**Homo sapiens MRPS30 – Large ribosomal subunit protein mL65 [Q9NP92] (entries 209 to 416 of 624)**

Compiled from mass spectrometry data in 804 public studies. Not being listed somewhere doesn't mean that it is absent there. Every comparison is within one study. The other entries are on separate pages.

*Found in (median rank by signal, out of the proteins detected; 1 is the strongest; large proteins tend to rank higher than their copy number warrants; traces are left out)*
• SET-2 cells; no. 2500 of 5900 (1 study)
• skeletal muscle myotubes; no. 2000 of 3600 (1 study)
• AML cells; no. 2500 of 6000 (3 studies, 2000 to 2500)
• HEK293T cells; no. 2500 of 5700 (30 studies, middle half 2200 to 3100)
• A549 cells (Homo sapiens with Severe acute respiratory syndrome coronavirus 2); no. 2500 of 6000 (2 studies)
• peripheral blood leukemia cells; no. 2500 of 5600 (3 studies, 2400 to 2900)
• iPSC-derived endothelial cells; no. 2700 of 6700 (1 study)
• skin tumor; no. 2700 of 6500 (1 study)
• MCF-7 cells; no. 2600 of 6400 (20 studies, middle half 2400 to 2800)
• differentiated neural progenitor cells; no. 2600 of 5900 (1 study)
• EA.hy926 cells; no. 2900 of 7900 (2 studies, 2500 to 3400)
• Ishikawa cells; no. 2400 of 5400 (2 studies, 2200 to 2700)
• cancer cell lines; no. 2800 of 6900 (2 studies, 2100 to 3400)
• AML blasts; no. 2500 of 5800 (2 studies, 2300 to 2700)
• NB4 cells; no. 2300 of 4900 (2 studies, 2100 to 2600)
• HaCaT cells; no. 2800 of 7100 (4 studies, 2400 to 4000)
• A673 cells; no. 2600 of 5900 (2 studies, 1900 to 3200)
• RC-K8 cells; no. 2900 of 7800 (1 study)
• MNT-1 cells; no. 2500 of 5800 (2 studies, 2000 to 3100)
• T cells; no. 2400 of 5100 (3 studies, 2200 to 3000)
• astrocytes; no. 2500 of 5600 (1 study)
• NUGC-4 cells; no. 1600 of 2300 (1 study)
• MDA-MB-231 cells; no. 2400 of 5400 (22 studies, middle half 2000 to 2700)
• ML-2 cells; no. 2500 of 5800 (1 study)
• SKM-1 cells; no. 2600 of 6000 (1 study)
• bronchial epithelial cells; no. 2500 of 5500 (1 study)
• Flp-In 293 cells; no. 2900 of 7700 (1 study)
• naive T cells; no. 2500 of 5400 (1 study)
• lymphoma cell lines; no. 3200 of 9100 (1 study)
• lung endothelial cells; no. 3100 of 8500 (1 study)
• ME-1 cells; no. 2600 of 5800 (1 study)
• AC16 cells (Homo sapiens with Severe acute respiratory syndrome coronavirus 2); no. 2200 of 4400 (1 study)
• TIG-3 cells; no. 2800 of 6700 (1 study)
• SK-N-SH cells (Homo sapiens with Japanese encephalitis virus); no. 1900 of 3200 (1 study)
• cerebral organoids; no. 2600 of 5700 (6 studies, 1900 to 4300)
• LP-1 cells; no. 3100 of 8100 (1 study)
• A549 cells; no. 2800 of 6500 (23 studies, middle half 2200 to 3200)
• SK-N-SH cells (Homo sapiens with West Nile virus); no. 1900 of 3200 (1 study)
• right ventricle myocardium; no. 1700 of 2600 (1 study)
• Hs 578T cells; no. 2600 of 5600 (2 studies, 2100 to 3000)
• naive pluripotent stem cells; no. 2200 of 4300 (1 study)
• astrocytes (Homo sapiens with Severe acute respiratory syndrome coronavirus 2); no. 2500 of 5600 (1 study)
• Ewing sarcoma cells; no. 2900 of 7300 (1 study)
• neuroepithelial stem cells; no. 1900 of 3200 (1 study)
• breast tumor; no. 2600 of 5700 (2 studies, 2100 to 3100)
• MM.1S cells; no. 2600 of 5600 (8 studies, middle half 2000 to 2900)
• DLD-1 cells; no. 2600 of 5600 (6 studies, 1900 to 3100)
• N/TERT keratinocytes; no. 2300 of 4700 (1 study)
• OCI-AML3 cells; no. 2300 of 4300 (3 studies, 1600 to 2500)
• left atrium; no. 2500 of 5300 (1 study)
• keratinocytes; no. 2200 of 4200 (5 studies, 1900 to 2500)
• low-grade serous ovarian carcinoma cell lines; no. 2600 of 5500 (1 study)
• hepatocytes; no. 2500 of 5200 (2 studies)
• 92-1 cells; no. 1900 of 2900 (1 study)
• renal proximal tubular epithelial cells; no. 3000 of 7500 (1 study)
• A2780 cells; no. 3000 of 7300 (3 studies, 2300 to 3100)
• colon mucosa; no. 2300 of 4200 (3 studies, 2000 to 2900)
• Panc-1 cells; no. 2700 of 6200 (6 studies, 1300 to 3700)
• UPMM3 cells; no. 2000 of 3200 (1 study)
• pelvis bone marrow; no. 2600 of 5500 (1 study)
• renal proximal tubular epithelial cells (Homo sapiens with BK polyomavirus); no. 3000 of 7500 (1 study)
• hESC-derived organoids; no. 2900 of 7200 (1 study)
• Hs 766T cells; no. 1800 of 2700 (1 study)
• SCaBER cells; no. 2600 of 5400 (1 study)
• UT-7 cells; no. 2700 of 5900 (1 study)
• K562 cells; no. 2800 of 6500 (18 studies, middle half 2400 to 3300)
• iPSC-derived cortical neurons; no. 2400 of 4600 (1 study)
• UM-UC-3 cells; no. 2300 of 4100 (2 studies, 2100 to 2400)
• KM12C cells; no. 2900 of 6800 (1 study)
• iPSC-derived neurons; no. 2900 of 6600 (5 studies, 2300 to 3200)
• SW480 cells; no. 3000 of 7400 (6 studies, 1300 to 4200)
• KG-1a cells; no. 2700 of 6000 (1 study)
• SK-N-SH cells (Homo sapiens with Severe acute respiratory syndrome coronavirus 2); no. 2400 of 4600 (1 study)
• HFFF-TERT fibroblasts (Homo sapiens with human cytomegalovirus); no. 2700 of 5800 (1 study)
• left ventricle; no. 2700 of 5600 (4 studies, 2000 to 3200)
• H441 cells; no. 3100 of 7700 (2 studies, 2600 to 3700)
• OCI-AML2 cells; no. 2800 of 6100 (1 study)
• embryonic stem cells; no. 3000 of 7200 (5 studies, 1200 to 4200)
• AGS cells; no. 2600 of 5300 (3 studies, 2600 to 3700)
• SCC-25 cells; no. 2000 of 3300 (1 study)
• HEL92.1.7 cells; no. 2700 of 5800 (1 study)
• aortic endothelial cells; no. 3300 of 8600 (1 study)
• SW1990 cells; no. 3000 of 7000 (1 study)
• HFFF-TERT fibroblasts (Homo sapiens with Human betaherpesvirus 5); no. 3200 of 7800 (1 study)
• PSN1 cells; no. 3400 of 8900 (1 study)
• DAOY cells; no. 3000 of 7000 (1 study)
• HMy2.C1R cells; no. 3200 of 7700 (1 study)
• rectal cancer; no. 2300 of 4000 (1 study)
• LPS141 cells; no. 2900 of 6600 (1 study)
• monocyte-derived macrophages; no. 2700 of 5700 (4 studies, 2200 to 3000)
• AsPC-1 cells; no. 2700 of 5300 (2 studies, 2400 to 2900)
• RPE1 cells; no. 2600 of 5100 (2 studies, 2500 to 2700)
• patient-derived glioblastoma cells; no. 2300 of 4100 (1 study)
• Expi293F cells; no. 2100 of 3400 (1 study)
• THP-1 cells; no. 2800 of 6100 (10 studies, middle half 2200 to 3200)
• HMEC-1 cells; no. 2100 of 3300 (1 study)
• COR-L24 cells; no. 3400 of 8500 (1 study)
• OVSAHO cells; no. 2600 of 5000 (1 study)
• BT-474 cells; no. 3300 of 8000 (2 studies, 2800 to 3700)
• HFFF2 cells; no. 3000 of 6700 (1 study)
• endometrium; no. 2300 of 4000 (1 study)
• H9 embryonic stem cells; no. 2500 of 4600 (1 study)
• brain endothelial cells; no. 3400 of 8500 (1 study)
• OVCAR-8 cells; no. 2800 of 6000 (1 study)
• Tig120 fibroblasts; no. 2200 of 3500 (1 study)
• blood outgrowth endothelial cells; no. 3400 of 8300 (1 study)
• C3A cells; no. 2200 of 3400 (1 study)
• dermal lymphatic endothelial cells; no. 2500 of 4600 (1 study)
• fibroblasts; no. 3000 of 6800 (5 studies, 1400 to 4900)
• kidney endothelial cells; no. 3400 of 8500 (1 study)
• Jurkat cells; no. 3000 of 6800 (11 studies, middle half 2600 to 4300)
• cardiac endothelial cells; no. 3400 of 8400 (1 study)
• peripheral blood AML blasts; no. 2700 of 5500 (1 study)
• cortical organoids; no. 2900 of 6100 (1 study)
• LN-229 cells; no. 2000 of 2900 (1 study)
• bronchial epithelial cells (Homo sapiens with Severe acute respiratory syndrome coronavirus 2); no. 2700 of 5400 (1 study)
• MO3.13 cells; no. 2100 of 3200 (1 study)
• BxPC-3 cells; no. 2200 of 3400 (2 studies)
• peripheral blood mononuclear cells; no. 2900 of 6100 (2 studies, 2800 to 3000)
• CD34+ bone marrow cells; no. 2400 of 4100 (1 study)
• H1975 cells; no. 2100 of 3000 (1 study)
• THP-1 macrophages; no. 2700 of 5200 (6 studies, 1900 to 4000)
• SKOV3-IP1 cells; no. 3000 of 6300 (1 study)
• glioma stem cells; no. 3500 of 8500 (2 studies, 3100 to 3800)
• HSMM-C3 cells; no. 2400 of 4100 (1 study)
• A-498 cells; no. 3300 of 7400 (1 study)
• JJN-3 cells; no. 3500 of 8400 (1 study)
• SNU-423 cells; no. 3100 of 6600 (1 study)
• H460 cells; no. 2600 of 4800 (2 studies, 1700 to 3600)
• MOLM-13 cells; no. 2600 of 4800 (4 studies, 1300 to 3500)
• mesangial cells; no. 3200 of 6800 (1 study)
• MCF10A cells; no. 3300 of 7300 (4 studies, 1200 to 3600)
• stem cell-derived cerebral organoids; no. 2800 of 5600 (1 study)
• right atrium; no. 2800 of 5200 (2 studies, 2500 to 3000)
• U1 cells (Homo sapiens with Human immunodeficiency virus 1); no. 3100 of 6400 (1 study)
• NB1 cells; no. 3500 of 8300 (2 studies, 3200 to 3800)
• MelJuSo cells; no. 2700 of 5000 (2 studies, 1900 to 3500)
• brain microvascular endothelial cells; no. 2700 of 4900 (5 studies, 2500 to 2800)
• A549-ACE2 cells; no. 2900 of 5700 (3 studies, 1700 to 3800)
• ovarian tumor; no. 3300 of 7300 (3 studies, 3300 to 4300)
• HFFF2 cells (Homo sapiens with Human betaherpesvirus 5); no. 3200 of 6800 (1 study)
• Ewing sarcoma xenograft tumors (Homo sapiens with Mus musculus); no. 2900 of 5600 (1 study)
• MCF7 and T47D cells; no. 3300 of 7400 (1 study)
• A549-ACE2 cells (Homo sapiens with Severe acute respiratory syndrome coronavirus 2); no. 2900 of 5700 (3 studies, 1600 to 3800)
• pluripotent stem cell-derived neurons; no. 2500 of 4100 (1 study)
• lung microvascular endothelial cells; no. 2600 of 4600 (1 study)
• bronchial epithelial cells (Homo sapiens with Severe acute respiratory syndrome-related coronavirus); no. 2900 of 5400 (1 study)
• HaCaT cells (Homo sapiens with Human alphaherpesvirus 1); no. 3000 of 5800 (1 study)
• HUVEC; no. 3100 of 6500 (5 studies, 1900 to 4200)
• liver endothelial cells; no. 3600 of 8400 (1 study)
• cultured breast cell line; no. 3200 of 6900 (1 study)
• jejunal mucosa; no. 3100 of 6400 (1 study)
• HCCLM3 cells; no. 3000 of 5800 (1 study)
• KURAMOCHI cells; no. 2800 of 5100 (1 study)
• vertebra bone marrow; no. 2900 of 5400 (1 study)
• PeTa cells; no. 2400 of 3700 (1 study)
• germinal vesicle oocytes; no. 3000 of 6000 (1 study)
• Panc 10.05 cells; no. 2900 of 5500 (1 study)
• A375 cells; no. 3100 of 6100 (11 studies, middle half 2800 to 3400)
• kidney cortex; no. 3100 of 6200 (1 study)
• bone marrow mesenchymal stromal cells; no. 3000 of 5800 (1 study)
• iPSC-derived macrophages; no. 3800 of 9100 (1 study)
• iPSC-derived retinal pigment epithelium; no. 3400 of 7600 (1 study)
• cultured adipocytes; no. 3100 of 6000 (1 study)
• MRC-5 cells (Homo sapiens with Simian adenovirus Y25 with Severe acute respiratory syndrome coronavirus 2); no. 3000 of 5900 (1 study)
• HFF-1 cells (Homo sapiens with Human betaherpesvirus 5); no. 2800 of 5100 (1 study)
• SK-OV-3 cells; no. 2800 of 4800 (1 study)
• A1847 cells; no. 2600 of 4400 (1 study)
• intracellular in epithelial cells (Pseudomonas aeruginosa with Homo sapiens); no. 2600 of 4200 (1 study)
• microglia; no. 3400 of 7200 (1 study)
• iPSC-derived neural cells; no. 3600 of 8300 (1 study)
• T24 cells; no. 3200 of 6400 (2 studies, 1900 to 4500)
• NLF cells; no. 2400 of 3600 (1 study)
• MRC-5 cells; no. 3100 of 5900 (1 study)
• OPM-2 cells; no. 3600 of 8100 (1 study)
• osteosarcoma cells; no. 3400 of 7100 (1 study)
• HepAD38 cells; no. 2700 of 4400 (1 study)
• U937 cells; no. 3100 of 6100 (4 studies, 2900 to 3200)
• Kasumi-1 cells; no. 2900 of 5200 (2 studies, 2800 to 3100)
• IMR-90 cells; no. 3500 of 7500 (1 study)
• liver metastasis; no. 3400 of 7000 (1 study)
• dermal fibroblasts; no. 3300 of 6400 (3 studies, 2800 to 4900)
• skin fibroblasts; no. 2900 of 5000 (2 studies)
• bile duct; no. 2800 of 4600 (1 study)
• giant cell tumor of bone cells; no. 3400 of 7000 (1 study)
• SUM159PT cells; no. 3000 of 5500 (3 studies, 1800 to 3600)
• kidney tubulointerstitium; no. 3400 of 6800 (1 study)
• pancreatic islets; no. 3100 of 5800 (2 studies, 2200 to 4000)
• mobilized peripheral blood CD34+ cells; no. 3800 of 8300 (1 study)
• tumor pericytes; no. 3100 of 5600 (1 study)
• A375R cells; no. 3100 of 5600 (1 study)
• medulloblastoma tumor; no. 3800 of 8300 (1 study)
• KM12SM cells; no. 3400 of 6700 (1 study)
• A431/CCKBR cells; no. 2500 of 3500 (1 study)
• iPSC-derived cardiac cells; no. 3400 of 6800 (1 study)
• leukemic stem/progenitor cells; no. 3700 of 7800 (1 study)
• HAP1 cells; no. 3500 of 7100 (10 studies, middle half 2500 to 4000)
• bone marrow mesenchymal stem cells; no. 3100 of 5500 (2 studies, 2700 to 3500)
• lung adenocarcinoma cells; no. 3500 of 7100 (2 studies, 1400 to 5700)
• GSC456 glioblastoma stem cells; no. 3500 of 7000 (1 study)
• Huh7 cells (Homo sapiens with SARS coronavirus); no. 3400 of 6500 (1 study)
• neural stem cells; no. 3900 of 8400 (2 studies, 3600 to 4200)
• T47D cells; no. 3200 of 5900 (3 studies, 2300 to 3700)
• kidney organoids; no. 2700 of 4200 (1 study)
• ES-2 cells; no. 2900 of 4800 (1 study)
• trophoblast stem cells; no. 3100 of 5200 (2 studies, 3000 to 3100)
• retinal pigment epithelium; no. 3600 of 7100 (1 study)
• HK-2 cells (Homo sapiens with Severe acute respiratory syndrome coronavirus 2); no. 2800 of 4300 (1 study)